# Os03g0686300 (Os03g0686300 protein) in Oryza sativa

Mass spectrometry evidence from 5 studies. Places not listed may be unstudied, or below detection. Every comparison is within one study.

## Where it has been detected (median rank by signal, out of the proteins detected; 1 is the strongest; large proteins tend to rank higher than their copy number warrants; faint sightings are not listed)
seed | #1000 of 6000 (1 study)
leaf | #1200 of 7500 (3 studies, 1100 to 2300)
shoot (Oryza sativa with Rhizoctonia solani) | #1800 of 4300 (1 study)
shoot | #2100 of 4300 (1 study)
seedling | #2400 of 4200 (1 study)